# SUA SUPPRESSOR OF ABI3-5, Arabidopsis thaliana [F4JCU0]

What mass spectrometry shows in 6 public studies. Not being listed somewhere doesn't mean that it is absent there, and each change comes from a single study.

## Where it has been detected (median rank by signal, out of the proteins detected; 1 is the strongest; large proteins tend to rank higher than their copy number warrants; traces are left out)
  seed  no. 5300 of 7800 (1 study)
  whole plant  no. 6500 of 10000 (1 study)

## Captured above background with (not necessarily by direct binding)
  streptavidin-enriched biotinylated proteins from aerial parts of estradiol-induced transgenic Arabidopsis thaliana plants; MKK2-TurboID pull-down vs TurboID alone: 8.4-fold (n=3)
  streptavidin pull-downs from biotin-treated 7-day-old Arabidopsis thaliana seedlings; GBPL3-TurboID-3HA pull-down vs wild-type control pull-down: quantified only in GBPL3 bait (n=2)
  streptavidin pull-downs from 10-day-old Arabidopsis thaliana seedlings; ACINUS-TurboID vs TurboID-YFP control: 46-fold (n=3)
  streptavidin pull-downs from 10-day-old Arabidopsis thaliana seedlings; ACINUSΔRSB-TurboID vs TurboID-YFP control: 20-fold (n=3)
  streptavidin pull-downs from 10-day-old Arabidopsis thaliana seedlings; SR45-TurboID vs TurboID-YFP control: 64-fold (n=3)
  streptavidin pull-downs from biotin-treated Arabidopsis thaliana seedlings expressing TurboID fusions; ACINUS ΔRSB-TurboID pull-down vs YFP-TurboID control: 2.5-fold (n=3)
  streptavidin pull-downs from biotin-treated Arabidopsis thaliana seedlings expressing TurboID fusions; RSB-TurboID pull-down vs YFP-TurboID control: 5.6-fold (n=3)